## E3 ubiquitin-protein ligase PDZRN3 (PDZRN3), Homo sapiens [Q9UPQ7]

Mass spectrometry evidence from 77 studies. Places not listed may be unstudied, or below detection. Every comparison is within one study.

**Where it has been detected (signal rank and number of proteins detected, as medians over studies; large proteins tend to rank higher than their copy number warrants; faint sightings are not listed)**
heart left ventricle | rank 1500 of 5500 (1 study)
soleus muscle | rank 1600 of 5800 (1 study)
HFFF-TERT fibroblasts (Homo sapiens with human cytomegalovirus) | rank 2000 of 7300 (1 study)
germinal vesicle oocytes | rank 2100 of 6000 (1 study)
bone marrow mesenchymal stromal cells | rank 2100 of 5800 (1 study)
skin fibroblasts | rank 2400 of 6400 (2 studies, 1400 to 3500)
cortical organoids | rank 2400 of 6100 (1 study)
D283 Med cells | rank 3300 of 9600 (1 study)
foreskin fibroblasts | rank 2900 of 7200 (1 study)
COR-L24 cells | rank 3200 of 8500 (1 study)
blastocyst | rank 2800 of 5800 (1 study)
U251 cells | rank 3100 of 6600 (2 studies, 1700 to 4500)
glioblastoma cells | rank 3300 of 7200 (1 study)
VCaP cells | rank 3300 of 7100 (1 study)
2-cell embryo | rank 3100 of 6100 (1 study)
dermal fibroblasts | rank 3000 of 5400 (4 studies, 2100 to 3700)
MEL202 R625G-DEG cells | rank 3700 of 7900 (1 study)
fibroblasts | rank 3600 of 7300 (1 study)
fibroblasts (Homo sapiens with Murine respirovirus) | rank 3600 of 7300 (1 study)
DKFZ-BT66 cells | rank 3200 of 5700 (1 study)
iPSC-derived neurons | rank 3800 of 8200 (2 studies, 2900 to 4800)
embryonic stem cells | rank 4000 of 9000 (1 study)
HFFF-TERT fibroblasts | rank 3600 of 6900 (2 studies)
SK-MEL-239 cells | rank 3000 of 4700 (1 study)
choroid plexus organoids | rank 3500 of 6300 (1 study)
HFFF-TERT fibroblasts (Homo sapiens with Vaccinia virus) | rank 3900 of 6900 (2 studies, 3800 to 3900)
DKFZ-BT40 cells | rank 3500 of 5600 (1 study)
KCNR cells | rank 4500 of 8700 (1 study)
induced neurons | rank 4200 of 7800 (2 studies, 3800 to 4700)
differentiated neural progenitor cells | rank 3700 of 5900 (1 study)
urothelial cells | rank 4400 of 7500 (1 study)
SH-SY5Y cells | rank 4400 of 7500 (5 studies, 1100 to 5400)
iPSC-derived astrocytes (Homo sapiens with JC polyomavirus) | rank 4400 of 7600 (1 study)
urothelial cells (Homo sapiens with BK polyomavirus) | rank 4500 of 7500 (1 study)
embryoid bodies | rank 4400 of 7200 (1 study)
induced pluripotent stem cells | rank 4800 of 7800 (3 studies, 4100 to 4800)
MD55A3 cells | rank 4900 of 7700 (1 study)
iPSC-derived retinal pigment epithelium | rank 5000 of 7600 (1 study)
valve interstitial cells | rank 5000 of 7600 (1 study)
SK-MEL-28 cells | rank 6100 of 11000 (1 study)
Mast97 cells | rank 5500 of 8700 (1 study)
lentoid bodies | rank 5700 of 8700 (1 study)
MAST109 cells | rank 5900 of 8700 (1 study)
MDA-MB-468 cells | rank 6700 of 11000 (1 study)
Merkel cell carcinoma xenograft tumor (Homo sapiens with Mus musculus) | rank 6800 of 11000 (1 study)
1321N1 cells | rank 7000 of 11000 (1 study)
LS180 cells | rank 7400 of 11000 (1 study)

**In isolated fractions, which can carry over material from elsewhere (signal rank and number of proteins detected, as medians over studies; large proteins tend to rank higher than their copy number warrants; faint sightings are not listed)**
fibroblasts, cytosol (Homo sapiens with Murine respirovirus) | rank 1500 of 5900 (1 study)
fibroblasts, cytosol | rank 1600 of 6100 (1 study)

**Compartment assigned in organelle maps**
centrosome | HEK293 cells
cytosol | HEK293 cells

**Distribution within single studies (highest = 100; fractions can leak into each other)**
BT-549 cells 100, HCC1569 cells 92, HCC1187 cells 91, SK-BR-3 cells 87, down to HCC1954 cells 31
HCC1419 cells 100, T47D cells 46, MCF7 cells 32, HCC1143 cells 30, down to CAL-51 cells 18
HCC2157 cells 100, HCC1599 cells 72, SUM185PE cells 66, MDA-MB-453 cells 57, down to MDA-MB-231 cells 32
foreskin fibroblasts 100, embryoid bodies 42, induced pluripotent stem cells 36
foreskin fibroblasts 100, embryonic stem cells 71, embryoid bodies 49
COR-L24 cells 100

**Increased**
human ASC/TERT1 adipose-derived mesenchymal stem cells carrying an empty vector | osteogenic induction for 14 days vs growth medium (day 0), mock control cells | quantified only in mock day 14 (n=3)
10-week cortical organoids differentiated from human induced pluripotent stem cells vs human induced pluripotent stem cells (UCLiOO017-A-1 line) | cortical organoids (IDMA medium) vs undifferentiated iPSCs | 5.5x (n=3)
human fibroblast cells | Sendai virus (8 h) vs uninfected | 1.3x (n=2)
human HEK293T cells | MLN4924 (2 µM, 24 h) vs DMSO | 1.7x (n=3)
human HFFF-TERT fibroblasts | MG132 (from 2 h after infection) vs no MG132, in vaccinia virus infection at 12 h | 1.4x (n=3)
human hiPSC-derived Ngn2-induced neurons vs human hiPSCs | Ngn2-induced neurons (18 days) vs hiPSCs | 5.9x (n=2)
H9 human embryonic stem cells differentiating into induced neurons by NGN2 induction | day 1 vs day 0 of neuronal differentiation | 3x (n=2)
H9 human embryonic stem cells differentiating into induced neurons by NGN2 induction | day 2 vs day 0 of neuronal differentiation | 4.5x (n=2)
H9 human embryonic stem cells differentiating into induced neurons by NGN2 induction | day 4 vs day 0 of neuronal differentiation | 2.9x (n=2)
H9 human embryonic stem cells differentiating into induced neurons by NGN2 induction | day 6 vs day 0 of neuronal differentiation | 2.1x (n=2); this study has 3 more such comparisons
human iPSC-derived cells carrying doxycycline-inducible NGN2, cultured feeder-free | day 14 of neuronal induction vs undifferentiated iPSCs | quantified only in Day 14 neurons (n=3)
human KOLF2.1J iPSCs differentiated into neurons in culture | day 3 of neuronal differentiation vs undifferentiated iPSCs | 2.2x (n=5)
human KOLF2.1J iPSCs differentiated into neurons in culture | day 7 of neuronal differentiation vs undifferentiated iPSCs | 8.7x (n=5)
human KOLF2.1J iPSCs differentiated into neurons in culture | day 10 of neuronal differentiation vs undifferentiated iPSCs | 5.7x (n=5)
human KOLF2.1J iPSCs differentiated into neurons in culture | day 14 of neuronal differentiation vs undifferentiated iPSCs | 2.3x (n=5); this study has 2 more such comparisons
human NGN3-inducible iPSC-derived neurons (NGN3m line) differentiated in culture | day 1 vs day 0 of doxycycline-induced NGN3 differentiation | quantified only in Day 1 (n=3)
human NGN3-inducible iPSC-derived neurons (NGN3m line) differentiated in culture | day 3 vs day 0 of doxycycline-induced NGN3 differentiation | quantified only in Day 3 (n=3)
human NGN3-inducible iPSC-derived neurons (NGN3m line) differentiated in culture | day 5 vs day 3 of doxycycline-induced NGN3 differentiation | 4.5x (n=3)
immortalized human KM155C25 skeletal muscle satellite cells | differentiation day 1 (24 h) vs proliferating myoblasts (day -1) | 2x (n=3)
immortalized human KM155C25 skeletal muscle satellite cells | differentiation day 2 (48 h) vs proliferating myoblasts (day -1) | 2.3x (n=3)
immortalized human KM155C25 skeletal muscle satellite cells | differentiation day 3 (72 h) vs proliferating myoblasts (day -1) | 3.3x (n=3)
immortalized human KM155C25 skeletal muscle satellite cells | differentiation day 4 (96 h) vs proliferating myoblasts (day -1) | 3.1x (n=3)
early-stage non-small cell lung cancer tumours | large cell neuroendocrine carcinoma vs adenocarcinoma | 1.3x (n=10)
human NB1 neuroblastoma cells | ALKAL2 with lorlatinib vs ALKAL2 alone, 24 h | 1.6x (n=2)
orthotopic tumours from human VCaP prostate cancer cells grown in the prostate of male nude mice | castration-resistant VCaP-CR vs hormone-naive VCaP tumours | 4.3x (n=3)
human SH-SY5Y neuroblastoma cells | differentiated vs undifferentiated, wild type | 1.6x (n=3)
human SH-SY5Y neuroblastoma cells | heterozygous USP7 knockout vs wild type, undifferentiated | 2.7x (n=3)
human SH-SY5Y neuroblastoma cells | retinoic acid in 10% FBS for 6 days vs undifferentiated | 3.7x (n=3)
human SH-SY5Y neuroblastoma cells | retinoic acid in 3% FBS for 6 days vs undifferentiated | 6.4x (n=3)
human U251 glioblastoma cells | 10 µM L41 (72 h) vs untreated | 1.5x (n=3)
human VCaP prostate cancer cells after 2 days in hormone-deprived medium | 1 nM R1881 for 14 h vs DMSO | 1.5x (n=3)

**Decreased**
embryoid bodies differentiated from human H9 embryonic stem cells vs human H9 embryonic stem cells | embryoid body differentiation vs undifferentiated stem cells | 1.5x (n=3)
human HFFF-TERT telomerase-immortalised foreskin fibroblasts | MVA infection (12 h) vs mock-infected | 1.4x (n=2)
human HFFF-TERT telomerase-immortalised foreskin fibroblasts | MVA infection with cytosine arabinoside (18 h) vs mock-infected | 1.3x (n=2)
proliferative early-passage human IMR90 lung fibroblasts | Inflachromene (5 days) vs untreated | 3.1x (n=3)
human induced pluripotent stem cells 201B7 vs human dermal fibroblasts HDF1388 in culture | iPSC 201B7 vs parental dermal fibroblasts | 3.9x (n=3)
human iPSC-derived (KOLF2.1J) neurons differentiated for 21 days | H1N1 (MOI 5, 48 h) vs mock infection | 1.8x (n=3)
human iPSC-derived (KOLF2.1J) neurons differentiated for 21 days | H1N1 (MOI 5, 5 days) vs mock infection | 1.7x (n=3)
human ReNcell neural stem cells differentiated into neurons | day 8 vs day 0 of neuronal induction, 2D culture | 1.6x (n=2)
human ReNcell neural stem cells differentiated into neurons | day 3 vs day 0 of neuronal induction, 3D culture | 1.4x (n=2)
in vitro differentiated human SGBS adipocytes | rosiglitazone vs DMSO (4 days) | 2.4x (n=4)
in vitro differentiated human SGBS adipocytes | 10 µM TCBPS vs DMSO (4 days) | 1.8x (n=4)
in vitro differentiated human SGBS adipocytes | rosiglitazone vs DMSO (8 days) | 2.7x (n=3)
in vitro differentiated human SGBS adipocytes | 10 µM TBBPA vs DMSO (8 days) | 1.7x (n=4); this study has 2 more such comparisons
human SH-SY5Y neuroblastoma cells | differentiation for 10 days vs undifferentiated, wild type | 4.1x (n=3)
human SK-MEL-2 melanoma cells | CDS2 knockout vs control sgRNA | 1.8x (n=4)
human U251 glioblastoma cells | 10 µM ALGERNON (72 h) vs untreated | 1.9x (n=3)
human U251 glioblastoma cells under continuous temozolomide treatment | temozolomide for 6 days vs untreated | 2x (n=5)
human U251 glioblastoma cells under continuous temozolomide treatment | temozolomide for 10 days vs untreated | 1.8x (n=5)
human U251 glioblastoma cells under continuous temozolomide treatment | temozolomide for 21 days vs untreated | 2.4x (n=5)
human UM-Chor1 chordoma cells expressing Cas9 | TBXT-inhibiting DARPin D4 vs control DARPin E3_5, both with non-targeting sgRNA | 1.9x (n=3)

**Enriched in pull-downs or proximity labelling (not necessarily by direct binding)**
streptavidin pull-downs of biotinylated proteins from human cells with doxycycline-inducible TurboID fusions | RAF1 catalytic domain-TurboID vs GFP-TurboID, both in full medium | 2.1x (n=3)
streptavidin pull-downs of biotinylated proteins from human cells with doxycycline-inducible TurboID fusions | RAF1 catalytic domain-TurboID vs GFP-TurboID, both serum starved for 20 h | 2.9x (n=3)
streptavidin pull-downs of biotinylated proteins from human cells with doxycycline-inducible TurboID fusions | RAF1 catalytic domain-TurboID vs GFP-TurboID, both amino acid starved for 30 min | 2.8x (n=3)
streptavidin pull-downs of APEX2-labelled proteins from human HEK293 cells expressing APEX2-fused constructs | wild-type TTP-APEX2 pull-down vs GFP-APEX2 pull-down | 2x (n=3)
anti-FLAG/STREP affinity purifications from human HEK293T cells | FLAG-STREP-Elongin-C/MYC-Elongin-B pull-down vs FLAG-STREP empty vector pull-down | quantified only in Elongin-C bait (n=3)
streptavidin pull-downs of biotinylated proteins from human HEK293 T-REx cells expressing miniTurboID-V5 | PRICKLE2 miniTurboID vs miniTurboID alone | 5.1x (n=5)
streptavidin pull-downs of biotinylated proteins from human MRC-5/hTERT lung fibroblasts expressing TurboID fusions | TYK2-TurboID vs TurboID-GFP-NES, both with IFN-α2 for 20 min | 17x (n=3)
streptavidin pull-downs of biotinylated proteins from human MRC-5/hTERT lung fibroblasts expressing TurboID fusions | TYK2-TurboID vs TurboID-GFP-NES, both with IFN-α2 for 120 min | 22x (n=3)

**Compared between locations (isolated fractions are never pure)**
Homo sapiens | cultured fibroblasts vs cultured keratinocytes | quantified only in fibroblasts (n=5)
Homo sapiens | fibroblasts vs iPSCs | 2.8x higher (n=3)
Homo sapiens | foreskin fibroblasts vs H9 embryonic stem cells | 1.4x higher (n=3)
Homo sapiens | foreskin fibroblasts vs HS980 embryonic stem cells | 1.6x higher (n=3)

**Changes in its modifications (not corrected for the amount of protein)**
K712 acetylation (Q9UPQ7): human HAP1 cells | HDAC3 knockout with catalytically inactive HDAC3 vs wild type | 1.5x higher (n=3)
S732 phosphorylation (Q9UPQ7): human cardiac myocytes (HCM) in culture | 10% serum (10 min) vs untreated | 1.5x lower (n=4)
S774 phosphorylation (Q9UPQ7): human D425 medulloblastoma cells | Prostetin (250 nM, 1 h) vs DMSO, both stimulated with bFGF | 1.4x lower (n=3)
S774 phosphorylation (Q9UPQ7): human RPE-1 retinal pigment epithelial cells | DYRK1A(WT)-SFB overexpression vs parental | 1.6x higher (n=4)
S774 phosphorylation (Q9UPQ7): human U251 glioblastoma cells | 10 µM ALGERNON (72 h) vs untreated | 2.1x lower (n=4)
S848 phosphorylation (Q9UPQ7): human RPE1 epithelial cells | DYRK1B-SFB overexpression (doxycycline, 36 h) vs DYRK1B control line | 1.9x higher (n=2)
S848 phosphorylation (Q9UPQ7): human RPE-1 retinal pigment epithelial cells | DYRK1A(WT)-SFB overexpression vs parental | 2x higher (n=4)
S848 phosphorylation (Q9UPQ7): human RPE-1 retinal pigment epithelial cells | kinase-dead DYRK1A(K188R)-SFB vs wild-type DYRK1A-SFB overexpression | 1.7x lower (n=4)
S848 phosphorylation (Q9UPQ7): human pluripotent stem cells differentiating into cerebral organoids | 1 day vs 0 min of differentiation | 1.7x lower (n=4)
S848 phosphorylation (Q9UPQ7): human pluripotent stem cells differentiating into cerebral organoids | 4 days vs 0 min of differentiation | 2.8x lower (n=4)
S848 phosphorylation (Q9UPQ7): human pluripotent stem cells differentiating into cerebral organoids | 8 days vs 0 min of differentiation | 1.5x lower (n=4)
S848 phosphorylation (Q9UPQ7): human U251 glioblastoma cells | 10 µM ALGERNON (72 h) vs untreated | 3.1x lower (n=4)
S882 phosphorylation (Q9UPQ7): human cardiac myocytes (HCM) in culture | 10% serum (10 min) vs untreated | 1.6x lower (n=4)
S898 phosphorylation (Q9UPQ7): human cardiac myocytes (HCM) in culture | 10% serum (10 min) vs untreated | 7.1x lower (n=4)
T819 phosphorylation (Q9UPQ7): human cardiac myocytes (HCM) in culture | 10% serum (10 min) vs untreated | 3.4x higher (n=4)